**SAP domain-containing ribonucleoprotein (Sarnp) in Mus musculus [Q9D1J3] (entries 1 to 226 of 453)**

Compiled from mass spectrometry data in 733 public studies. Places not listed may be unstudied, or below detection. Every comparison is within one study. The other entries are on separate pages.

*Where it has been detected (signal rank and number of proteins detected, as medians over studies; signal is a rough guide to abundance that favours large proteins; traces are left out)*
* inhibitory forebrain neurons  rank 89 of 3800 (1 study)
* blood myeloid cells  rank 140 of 6000 (1 study)
* marginal zone B cells  rank 130 of 4900 (1 study)
* splenic marginal zone B cells  rank 130 of 4900 (1 study)
* hepatoma cells  rank 250 of 8600 (1 study)
* MEF cells  rank 200 of 5100 (1 study)
* spleen B cells  rank 230 of 5900 (2 studies, 210 to 250)
* femur  rank 280 of 6200 (1 study)
* spermatocytes  rank 320 of 7000 (1 study)
* thymus  rank 350 of 7800 (3 studies, 300 to 1600)
* naive CD8+ T cells  rank 280 of 4700 (2 studies, 180 to 380)
* BMA3.1A7 cells  rank 310 of 5500 (1 study)
* Pfa1 cells  rank 280 of 4100 (1 study)
* activated B cells  rank 390 of 7800 (2 studies, 380 to 390)
* leukemia stem cells  rank 340 of 6100 (2 studies, 220 to 470)
* pelvis  rank 340 of 6100 (1 study)
* pancreatic cancer cells  rank 370 of 7100 (1 study)
* CD4+ T cells  rank 350 of 6100 (9 studies, middle half 270 to 550)
* neuroblastoma tumor  rank 410 of 8200 (2 studies, 330 to 490)
* microglia  rank 360 of 6000 (9 studies, middle half 210 to 920)
* lung adenocarcinoma cells  rank 350 of 5500 (1 study)
* forearm bone  rank 380 of 6400 (1 study)
* Th17 cells  rank 330 of 4600 (2 studies, 220 to 450)
* embryonic cerebral cortex  rank 390 of 6200 (2 studies, 180 to 600)
* neocortex  rank 360 of 5100 (1 study)
* mIMCD-3 cells  rank 360 of 5100 (2 studies, 320 to 400)
* muscle stem cells  rank 410 of 5900 (2 studies, 250 to 560)
* B cells  rank 410 of 6000 (3 studies, 180 to 3500)
* pancreatic epithelial cells  rank 390 of 5400 (1 study)
* Neuro-2a cells  rank 390 of 5200 (4 studies, 280 to 510)
* bone marrow pro/pre-B cells  rank 370 of 4200 (1 study)
* pre-B cells  rank 310 of 3000 (2 studies, 110 to 520)
* peritoneal exudate cells  rank 390 of 4700 (1 study)
* natural killer cells  rank 390 of 4600 (2 studies, 330 to 460)
* preMegE bone marrow progenitors  rank 380 of 4200 (1 study)
* spermatogonia  rank 450 of 5900 (2 studies, 410 to 500)
* splenic CD4+ T cells  rank 240 of 1700 (1 study)
* C2C12 cells  rank 510 of 7200 (1 study)
* RAW264.7 cells (Mus musculus with Streptococcus suis)  rank 320 of 2800 (1 study)
* round spermatids  rank 470 of 6100 (2 studies, 400 to 540)
* orthotopic ovarian tumor  rank 190 of 930 (1 study)
* CD8+ T cells  rank 500 of 6500 (15 studies, middle half 320 to 630)
* intestinal crypts  rank 400 of 4100 (1 study)
* embryonic stem cells  rank 450 of 5000 (25 studies, middle half 300 to 680)
* γδT17 cells  rank 500 of 6100 (1 study)
* RAW264.7 cells  rank 460 of 4900 (5 studies, 240 to 780)
* preCFU-E bone marrow progenitors  rank 440 of 4400 (1 study)
* neural retina  rank 520 of 6200 (2 studies, 410 to 630)
* spleen  rank 540 of 6300 (12 studies, middle half 450 to 770)
* CGR8 cells  rank 530 of 6000 (1 study)
* kidney medullary cells  rank 450 of 4200 (1 study)
* somites  rank 600 of 7500 (1 study)
* J774A.1 cells  rank 530 of 5900 (1 study)
* Pfa1 embryonic fibroblasts  rank 300 of 1900 (1 study)
* blood progenitor cells  rank 630 of 8300 (1 study)
* IMG microglial cells  rank 620 of 7700 (2 studies, 530 to 720)
* head  rank 540 of 5800 (1 study)
* kidney glomerulus  rank 680 of 8800 (1 study)
* posterior presomitic mesoderm  rank 630 of 7400 (1 study)
* Hoxb8 progenitor cells  rank 510 of 4800 (1 study)
* cardiac outflow tract  rank 580 of 6200 (1 study)
* pancreatic cancer organoids  rank 530 of 5100 (1 study)
* tenocytes  rank 590 of 6200 (1 study)
* spinal cord stem cell cultures  rank 530 of 4900 (1 study)
* anterior presomitic mesoderm  rank 660 of 7500 (1 study)
* peritoneal macrophages  rank 640 of 6800 (1 study)
* RIL-175 cells  rank 340 of 1900 (1 study)
* calvaria  rank 530 of 4600 (1 study)
* kidney abscess (Mus musculus with Staphylococcus aureus)  rank 360 of 2100 (1 study)
* LM3 cells  rank 600 of 5800 (1 study)
* cytotoxic T cells  rank 650 of 6600 (5 studies, 600 to 760)
* BV-2 cells  rank 620 of 6000 (5 studies, 380 to 670)
* forebrain excitatory neurons  rank 550 of 4700 (1 study)
* mini-oocytes  rank 620 of 6000 (1 study)
* rod photoreceptors  rank 260 of 1100 (1 study)
* cultured microglia  rank 680 of 7000 (1 study)
* mammary tumor cells  rank 430 of 2800 (2 studies, 280 to 570)
* gastruloids  rank 580 of 5000 (1 study)
* immortalized bone marrow-derived macrophages  rank 540 of 4400 (5 studies, 450 to 2900)
* mast cells  rank 660 of 6600 (1 study)
* renal proximal tubule cells  rank 370 of 2000 (1 study)
* T cells  rank 590 of 5100 (4 studies, 180 to 930)
* abscess interface (Mus musculus with Staphylococcus aureus)  rank 390 of 2200 (1 study)
* AML12 cells  rank 630 of 5600 (2 studies)
* retina  rank 480 of 3100 (15 studies, middle half 430 to 750)
* tail tendon  rank 420 of 2300 (1 study)
* small cell lung cancer cells  rank 670 of 5700 (1 study)
* neural stem cells  rank 530 of 3600 (4 studies, 200 to 990)
* pluripotent stem cells  rank 750 of 7000 (1 study)
* glomerulus  rank 590 of 4200 (5 studies, 500 to 1100)
* Hepa 1-6 cells  rank 710 of 6100 (2 studies, 320 to 1100)
* retinal progenitor cells  rank 630 of 4700 (1 study)
* splenic red pulp macrophages  rank 740 of 6400 (1 study)
* cortical GFP-negative cells  rank 580 of 3900 (2 studies, 460 to 700)
* MutuDC cells  rank 750 of 6400 (1 study)
* primary myoblasts  rank 670 of 5000 (2 studies, 650 to 680)
* colon (Mus musculus with Citrobacter rodentium)  rank 650 of 4700 (1 study)
* CLU177 cells  rank 610 of 4100 (1 study)
* spinal cord neural stem cells  rank 700 of 5400 (1 study)
* activated splenocytes  rank 680 of 5000 (1 study)
* cancer-associated fibroblasts  rank 730 of 5500 (1 study)
* Renca cells  rank 300 of 920 (1 study)
* induced regulatory T cells  rank 610 of 3800 (1 study)
* kidney cortex  rank 420 of 1800 (1 study)
* type II pneumocytes  rank 400 of 1600 (1 study)
* Paneth cells (Mus musculus with Salmonella enterica)  rank 690 of 4600 (1 study)
* intestine  rank 890 of 7600 (3 studies, 480 to 1700)
* Paneth cells  rank 700 of 4600 (1 study)
* blastocyst  rank 670 of 4200 (5 studies, 250 to 920)
* C2C12 myotubes  rank 650 of 3700 (4 studies, 530 to 970)
* testis  rank 830 of 5900 (7 studies, 160 to 1200)
* cecal submucosal edema  rank 500 of 2100 (1 study)
* paw skin  rank 910 of 6900 (2 studies, 890 to 940)
* ML-1 cells  rank 930 of 7000 (1 study)
* ovary  rank 920 of 6900 (2 studies, 740 to 1100)
* colon crypt stem cells  rank 450 of 1600 (1 study)
* AML cells  rank 840 of 5600 (1 study)
* glomerular endothelial cells  rank 720 of 4000 (1 study)
* NIH-3T3 cells  rank 760 of 4300 (9 studies, middle half 490 to 840)
* EpH4 cells  rank 490 of 1800 (1 study)
* Ba/F3 cells  rank 820 of 4900 (3 studies, 710 to 850)
* cone photoreceptors  rank 390 of 1100 (1 study)
* lymph node T cells  rank 980 of 7000 (1 study)
* bone marrow monocytes  rank 750 of 4100 (1 study)
* embryonic fibroblasts  rank 830 of 4800 (26 studies, middle half 460 to 1100)
* fetal liver HSPCs  rank 740 of 3800 (1 study)
* jejunum  rank 1000 of 6700 (2 studies, 630 to 1400)
* spinal cord macrophages  rank 1100 of 8400 (1 study)
* spleen T cells  rank 700 of 3300 (1 study)
* MPC3 cells  rank 620 of 2500 (1 study)
* neural progenitor cells  rank 600 of 2400 (3 studies, 290 to 690)
* bone marrow neutrophils  rank 780 of 4000 (3 studies, 400 to 1000)
* large intestine  rank 1100 of 7300 (1 study)
* colon tuft cells  rank 360 of 830 (1 study)
* dentate gyrus granule cell layer  rank 770 of 3700 (1 study)
* B16-F10 cells  rank 1100 of 7400 (1 study)
* E0771 cells  rank 990 of 6000 (1 study)
* activated T cells  rank 610 of 2300 (1 study)
* naive CD4+ T cells  rank 750 of 3500 (4 studies, 350 to 1500)
* bEnd.3 cells  rank 940 of 5300 (2 studies, 920 to 960)
* hematopoietic progenitor cells  rank 1000 of 6600 (1 study)
* colon absorptive progenitor cells  rank 530 of 1600 (1 study)
* Hoxb8-derived neutrophils  rank 820 of 3900 (1 study)
* cortical neurons  rank 920 of 4900 (9 studies, middle half 720 to 1200)
* intestinal organoids  rank 890 of 4600 (3 studies, 580 to 1200)
* cerebellum  rank 790 of 3600 (9 studies, middle half 670 to 1200)
* NCU10K cells  rank 790 of 3600 (1 study)
* blood basophils  rank 810 of 3700 (1 study)
* hematopoietic stem cells  rank 520 of 1500 (3 studies, 470 to 590)
* Y1 cells  rank 790 of 3400 (1 study)
* colon secretory progenitor cells  rank 460 of 1100 (1 study)
* pancreatic islets  rank 1000 of 5700 (6 studies, 510 to 1200)
* colon enterocytes  rank 540 of 1500 (1 study)
* GT1-7 cells  rank 850 of 3700 (1 study)
* glomeruli  rank 1400 of 9700 (1 study)
* muscle-tendon junction  rank 820 of 3400 (1 study)
* LSK hematopoietic stem and progenitor cells  rank 550 of 1500 (1 study)
* LLC cells  rank 1000 of 5500 (1 study)
* cortical projection neurons  rank 540 of 1400 (1 study)
* immortalized macrophages  rank 840 of 3400 (2 studies, 390 to 1300)
* alveolar macrophages  rank 900 of 4000 (1 study)
* lung fibroblasts  rank 1200 of 7100 (1 study)
* peritoneal mast cells  rank 990 of 4700 (1 study)
* olfactory bulb  rank 820 of 3200 (2 studies, 490 to 1200)
* embryo head  rank 1200 of 7400 (1 study)
* cortical cultures  rank 750 of 2700 (2 studies, 110 to 1400)
* hepatocytes  rank 1100 of 5300 (4 studies, 220 to 1600)
* T-cell blasts  rank 940 of 4100 (1 study)
* iKras PDAC cells  rank 1000 of 5100 (1 study)
* ileum  rank 1100 of 6100 (1 study)
* distal colon  rank 1100 of 6000 (1 study)
* bone marrow inflammatory monocytes  rank 1200 of 6700 (1 study)
* macrophages  rank 1100 of 5500 (2 studies, 960 to 1300)
* lung neutrophils  rank 950 of 4000 (2 studies, 490 to 1400)
* Th2 cells  rank 1300 of 7200 (2 studies, 520 to 2000)
* bone marrow  rank 780 of 2600 (5 studies, 270 to 1500)
* B16 cells  rank 1100 of 5600 (1 study)
* alveolar type 2 cells  rank 930 of 3700 (1 study)
* forepaw  rank 900 of 3500 (1 study)
* proximal colon  rank 1200 of 5900 (1 study)
* podocytes  rank 1200 of 5500 (2 studies, 1000 to 1300)
* Hoxb8-derived macrophages  rank 1100 of 5100 (2 studies, 770 to 1500)
* prostate  rank 880 of 3100 (2 studies, 850 to 910)
* lung tumor  rank 1100 of 5000 (2 studies, 620 to 1600)
* pancreas  rank 1400 of 7400 (2 studies, 1300 to 1400)
* CT26 cells  rank 740 of 2100 (1 study)
* lineage-negative bone marrow cells  rank 1000 of 4000 (1 study)
* hippocampal neurons  rank 1400 of 7300 (2 studies)
* 8-cell embryo  rank 1000 of 3900 (2 studies, 880 to 1200)
* intestinal epithelial cells  rank 1400 of 7300 (1 study)
* fibroblasts  rank 1300 of 6400 (2 studies, 630 to 2100)
* aorta  rank 1100 of 4400 (3 studies, 1100 to 1400)
* dorsal root ganglion  rank 1500 of 7900 (3 studies, 1500 to 3600)
* colon  rank 1100 of 3900 (9 studies, middle half 960 to 1400)
* brain endothelial cells  rank 1000 of 3700 (6 studies, 340 to 1500)
* stomach  rank 1500 of 7700 (3 studies, 1100 to 1800)
* primary neurons  rank 1600 of 9200 (1 study)
* reprogrammed hepatocytes  rank 1100 of 3800 (1 study)
* sublingual gland  rank 1100 of 3900 (1 study)
* gonadal adipose tissue  rank 1400 of 6400 (1 study)
* bone marrow stromal cells  rank 500 of 800 (1 study)
* skin fibroblasts  rank 1300 of 5400 (1 study)
* sciatic nerve  rank 1400 of 6400 (5 studies, 1100 to 2300)
* late 1-cell embryo  rank 1300 of 5200 (2 studies, 940 to 1600)
* lung  rank 1300 of 5700 (19 studies, middle half 1000 to 1500)
* peripheral nerve  rank 970 of 2900 (1 study)
* morula  rank 1200 of 4300 (2 studies, 600 to 1700)
* bone marrow-derived macrophages  rank 1200 of 4300 (12 studies, middle half 1000 to 1600)
* late 2-cell embryo  rank 1300 of 5200 (2 studies, 1000 to 1600)
* back skin  rank 1100 of 3600 (1 study)
* cortex  rank 1200 of 4200 (3 studies, 970 to 2100)
* mesangial cells  rank 1100 of 3500 (1 study)
* osteoclasts  rank 1100 of 3400 (1 study)
* lung tumor-derived cells  rank 790 of 1800 (1 study)
* visceral adipose tissue  rank 1500 of 6300 (2 studies, 820 to 2100)
* oocytes  rank 1300 of 4800 (2 studies, 310 to 2300)
* MII oocytes  rank 1400 of 5200 (2 studies, 1100 to 1600)
* gonadal white adipocytes  rank 1600 of 7600 (1 study)
* embryo  rank 1400 of 5400 (2 studies, 600 to 2200)
* primary hepatocytes  rank 1300 of 4900 (2 studies, 440 to 2200)
* soleus muscle  rank 1200 of 4200 (7 studies, 580 to 2700)
* forebrain  rank 1300 of 4700 (2 studies, 720 to 1900)
* MIN6 cells  rank 1400 of 5600 (2 studies, 1300 to 1600)
* synovial fluid cells  rank 1100 of 3100 (1 study)
* left atrium  rank 1400 of 5300 (2 studies, 1300 to 1500)
* kidney tubules  rank 1500 of 6100 (2 studies, 1100 to 1900)